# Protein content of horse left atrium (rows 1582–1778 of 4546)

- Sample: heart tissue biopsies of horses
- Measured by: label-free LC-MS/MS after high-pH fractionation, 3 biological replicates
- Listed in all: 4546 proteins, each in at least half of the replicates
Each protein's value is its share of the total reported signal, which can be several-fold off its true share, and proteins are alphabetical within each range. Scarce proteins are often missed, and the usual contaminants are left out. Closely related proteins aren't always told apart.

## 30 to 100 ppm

| gene | description |
| --- | --- |
| AAK1 | AP2 associated kinase 1 |
| ABR | active BCR-related |
| ACAA1 | acetyl-CoA acyltransferase 1 |
| ACAT2 | acetyl-CoA acetyltransferase 2 |
| ACSF3 | acyl-CoA synthetase family member 3 |
| ACSL4 | acyl-CoA synthetase long-chain family member 4 |
| AGO2 | argonaute RISC catalytic component 2 |
| AHSA1 | AHA1, activator of heat shock 90kDa protein ATPase homolog 1 (yeast) |
| AKAP9 | Uncharacterized protein |
| AP2A2 | adaptor-related protein complex 2, alpha 2 subunit |
| ARHGAP18 | Rho GTPase activating protein 18 |
| ARMC1 | Armadillo repeat-containing protein 1 |
| ARPC5L | actin related protein 2/3 complex, subunit 5-like |
| ASPSCR1 | alveolar soft part sarcoma chromosome region, candidate 1 |
| ASS1 | argininosuccinate synthase 1 |
| AZGP1 | alpha-2-glycoprotein 1, zinc-binding |
| BAG6 | BCL2-associated athanogene 6 |
| BBOX1 | butyrobetaine (gamma), 2-oxoglutarate dioxygenase (gamma-butyrobetaine hydroxylase) 1 |
| BCS1L | BC1 (ubiquinol-cytochrome c reductase) synthesis-like |
| BTF3L4 | Transcription factor BTF3-like protein 4-like protein |
| C12orf57 | chromosome 12 open reading frame 57 |
| CA4 | carbonic anhydrase IV |
| CAPRIN1 | cell cycle associated protein 1 |
| CAPZA2 | F-actin-capping protein subunit alpha-2 |
| CARHSP1 | calcium regulated heat stable protein 1, 24kDa |
| CCAR2 | cell cycle and apoptosis regulator 2 |
| CCDC22 | coiled-coil domain containing 22 |
| CCDC90B | coiled-coil domain containing 90B |
| CCDC93 | Uncharacterized protein |
| CHP1 | calcineurin-like EF-hand protein 1 |
| CIAPIN1 | cytokine induced apoptosis inhibitor 1 |
| CLINT1 | clathrin interactor 1 |
| CLPX | caseinolytic mitochondrial matrix peptidase chaperone subunit |
| CNN1 | calponin 1, basic, smooth muscle |
| COA1 | cytochrome c oxidase assembly factor 1 homolog (S. cerevisiae) |
| COA7 | cytochrome c oxidase assembly factor 7 (putative) |
| COASY | CoA synthase |
| COMTD1 | catechol-O-methyltransferase domain containing 1 |
| COPB2 | coatomer protein complex, subunit beta 2 (beta prime) |
| COX6A1 | cytochrome c oxidase subunit VIa polypeptide 1 |
| CPB2 | carboxypeptidase B2 (plasma) |
| CTNNA3 | Uncharacterized protein |
| CTPS2 | CTP synthase 2 |
| CUL2 | cullin 2 |
| CUL3 | cullin 3 |
| CUL4A | Uncharacterized protein |
| CYB5R1 | cytochrome b5 reductase 1 |
| DBNL | drebrin-like |
| DCTN3 | dynactin 3 (p22) |
| DDI2 | DNA-damage inducible 1 homolog 2 (S. cerevisiae) |
| DIAPH1 | diaphanous-related formin 1 |
| DKK3 | dickkopf WNT signaling pathway inhibitor 3 |
| DPH6 | diphthamine biosynthesis 6 |
| EFEMP1 | EGF containing fibulin-like extracellular matrix protein 1 |
| EHHADH | enoyl-CoA, hydratase/3-hydroxyacyl CoA dehydrogenase |
| EIF2S2 | Eukaryotic translation initiation factor 2 subunit 2-like protein |
| EIF3E | Eukaryotic translation initiation factor 3 subunit E |
| EIF3I | eukaryotic translation initiation factor 3, subunit I |
| EIF3J | eukaryotic translation initiation factor 3, subunit J |
| EIF4E | eukaryotic translation initiation factor 4E |
| EIF5B | Uncharacterized protein |
| EMD | emerin |
| ENSECAG00000004763 | Uncharacterized protein |
| ENSECAG00000006851 | Uncharacterized protein |
| ENSECAG00000008349 | Uncharacterized protein |
| ENSECAG00000010013 | Uncharacterized protein |
| ENSECAG00000017655 | Uncharacterized protein |
| ENSECAG00000017887 | Peptidyl-prolyl cis-trans isomerase |
| ENSECAG00000019676 | Uncharacterized protein |
| ENSECAG00000023250 | Uncharacterized protein |
| EPN1 | epsin 1 |
| EPS15L1 | epidermal growth factor receptor pathway substrate 15-like 1 |
| EXOC2 | exocyst complex component 2 |
| F13A1 | coagulation factor XIII, A1 polypeptide |
| FAM114A2 | family with sequence similarity 114, member A2 |
| FAM185A | family with sequence similarity 185, member A |
| FUBP1 | far upstream element (FUSE) binding protein 1 |
| GAA | glucosidase, alpha |
| GCSH | glycine cleavage system protein H (aminomethyl carrier) |
| GIGYF2 | GRB10 interacting GYF protein 2 |
| GJA1 | Gap junction protein |
| GNB2L1 | Equus caballus guanine nucleotide binding protein (G protein), beta polypeptide 2-like 1 (GNB2L1), mRNA. |
| GNG11 | guanine nucleotide binding protein (G protein), gamma 11 |
| GORASP2 | golgi reassembly stacking protein 2, 55kDa |
| GPHN | gephyrin |
| GSTA3 | Uncharacterized protein |
| HBS1L | HBS1-like translational GTPase |
| HIP1 | huntingtin interacting protein 1 |
| HOOK3 | hook microtubule-tethering protein 3 |
| HSCB | HscB mitochondrial iron-sulfur cluster co-chaperone |
| IDE | insulin-degrading enzyme |
| IGHE | immunoglobulin heavy constant epsilon |
| INPP4B | inositol polyphosphate-4-phosphatase, type II, 105kDa |
| IST1 | increased sodium tolerance 1 homolog (yeast) |
| ITGA1 | Uncharacterized protein |
| LMAN2 | lectin, mannose-binding 2 |
| LXN | latexin |
| LYPLA2 | lysophospholipase II |
| MARS | methionyl-tRNA synthetase |
| MEMO1 | mediator of cell motility 1 |
| MFN1 | mitofusin 1 |
| MGEA5 | meningioma expressed antigen 5 (hyaluronidase) |
| MGST3 | microsomal glutathione S-transferase 3 |
| MMRN2 | multimerin 2 |
| MRPL15 | mitochondrial ribosomal protein L15 |
| MRPL39 | mitochondrial ribosomal protein L39 |
| MRPL9 | mitochondrial ribosomal protein L9 |
| MRPS26 | mitochondrial ribosomal protein S26 |
| MRPS7 | mitochondrial ribosomal protein S7 |
| MTPN | myotrophin |
| MUSTN1 | Uncharacterized protein |
| MVP | major vault protein |
| MYCBP | Uncharacterized protein |
| NAE1 | NEDD8 activating enzyme E1 subunit 1 |
| NAGK | N-acetylglucosamine kinase |
| NDUFA1 | NADH dehydrogenase (ubiquinone) 1 alpha subcomplex, 1, 7.5kDa |
| NDUFAF2 | NADH dehydrogenase (ubiquinone) complex I, assembly factor 2 |
| NDUFAF6 | NADH dehydrogenase (ubiquinone) complex I, assembly factor 6 |
| NEK9 | NIMA-related kinase 9 |
| NPEPL1 | aminopeptidase-like 1 |
| NQO2 | NAD(P)H dehydrogenase, quinone 2 |
| NT5DC1 | 5-nucleotidase domain containing 1 |
| NUCB1 | nucleobindin 1 |
| NUCKS1 | nuclear casein kinase and cyclin-dependent kinase substrate 1 |
| NUDCD2 | NudC domain containing 2 |
| NUDT3 | nudix (nucleoside diphosphate linked moiety X)-type motif 3 |
| OXA1L | oxidase (cytochrome c) assembly 1-like |
| PAFAH1B2 | Platelet-activating factor acetylhydrolase I subunit beta-like protein |
| PARP1 | poly (ADP-ribose) polymerase 1 |
| PARVA | parvin, alpha |
| PDGFRB | platelet-derived growth factor receptor, beta polypeptide |
| PDXK | pyridoxal (pyridoxine, vitamin B6) kinase |
| PECAM1 | platelet/endothelial cell adhesion molecule 1 |
| PGAM5 | phosphoglycerate mutase family member 5 |
| PITPNB | phosphatidylinositol transfer protein, beta |
| PKN3 | protein kinase N3 |
| PLA2G4B | Equus caballus phospholipase A2, group IVB (cytosolic) (PLA2G4B), mRNA. |
| PMM2 | phosphomannomutase 2 |
| PPM1A | protein phosphatase, Mg2+/Mn2+ dependent, 1A |
| PPT1 | palmitoyl-protein thioesterase 1 |
| PSME2 | proteasome (prosome, macropain) activator subunit 2 (PA28 beta) |
| PSMF1 | proteasome (prosome, macropain) inhibitor subunit 1 (PI31) |
| PTCD3 | pentatricopeptide repeat domain 3 |
| PTRH2 | peptidyl-tRNA hydrolase 2 |
| RAB12 | RAB12, member RAS oncogene family |
| RABGAP1L | RAB GTPase activating protein 1-like |
| RNF123 | ring finger protein 123 |
| RNLS | renalase, FAD-dependent amine oxidase |
| ROCK2 | Rho-associated, coiled-coil containing protein kinase 2 |
| RPL24 | ribosomal protein L24 |
| RPS24 | ribosomal protein S24 |
| RRAS | related RAS viral (r-ras) oncogene homolog |
| S100A4 | S100 calcium binding protein A4 |
| SAR1B | GTP-binding protein SAR1b-like protein |
| SEC23IP | SEC23 interacting protein |
| SERPINH1 | serpin peptidase inhibitor, clade H (heat shock protein 47), member 1, (collagen binding protein 1) |
| SLAIN2 | SLAIN motif family, member 2 |
| SLIRP | SRA stem-loop interacting RNA binding protein |
| SMIM12 | Small integral membrane protein 12 |
| SNRPD3 | small nuclear ribonucleoprotein D3 polypeptide 18kDa |
| SNX6 | sorting nexin 6 |
| SPAG9 | sperm associated antigen 9 |
| SPART | Uncharacterized protein |
| SRP68 | signal recognition particle 68kDa |
| SRP72 | signal recognition particle 72kDa |
| SSBP1 | single-stranded DNA binding protein 1, mitochondrial |
| STAT5A | signal transducer and activator of transcription 5A |
| STRN | striatin, calmodulin binding protein |
| SYNRG | synergin, gamma |
| TACC1 | transforming, acidic coiled-coil containing protein 1 |
| TATDN1 | TatD DNase domain containing 1 |
| TESC | tescalcin |
| THTPA | thiamine triphosphatase |
| TIMM50 | translocase of inner mitochondrial membrane 50 homolog (S. cerevisiae) |
| TMEM177 | transmembrane protein 177 |
| TMX2 | Thioredoxin-related transmembrane protein-like protein |
| TOM1 | target of myb1 (chicken) |
| TOMM22 | translocase of outer mitochondrial membrane 22 homolog (yeast) |
| TPM4 | tropomyosin 4 |
| TRIM47 | tripartite motif containing 47 |
| TRIM54 | tripartite motif containing 54 |
| TRIOBP | TRIO and F-actin binding protein |
| TROVE2 | TROVE domain family, member 2 |
| TSNAX | Uncharacterized protein |
| TUBB3 | tubulin, beta 3 class III |
| UBA3 | ubiquitin-like modifier activating enzyme 3 |
| UBE2K | ubiquitin-conjugating enzyme E2K |
| UBL4A | ubiquitin-like 4A |
| UBQLN1 | ubiquilin 1 |
| UBXN4 | UBX domain protein 4 |
| UFD1 | ubiquitin fusion degradation 1 like (yeast) |
| USP7 | ubiquitin specific peptidase 7 (herpes virus-associated) |
| VPS13C | Uncharacterized protein |
| WDR44 | WD repeat domain 44 |
| XPO1 | exportin 1 |
| YARS2 | tyrosyl-tRNA synthetase 2, mitochondrial |
| YKT6 | YKT6 v-SNARE homolog (S. cerevisiae) |